# Zm00014a_044478 (ATP citrate synthase) in Zea mays [A0A3L6FNH2]

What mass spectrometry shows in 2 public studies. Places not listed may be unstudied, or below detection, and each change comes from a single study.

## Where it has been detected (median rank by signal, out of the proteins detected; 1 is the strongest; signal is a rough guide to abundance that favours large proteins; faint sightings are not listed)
leaf [rank 390 of 1500 (1 study)]
embryo [rank 770 of 1700 (1 study)]

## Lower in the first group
mature embryo vs immature embryo — mature zygotic embryos of maize Tuxpeño VS-535 vs immature zygotic embryos of maize Tuxpeño VS-535 — 2.3× (n=3)
PEG osmotic stress vs control in tolerant line — leaves of popcorn maize seedlings of the osmotic-tolerant inbred line 1824-2 — 1.8× (n=3)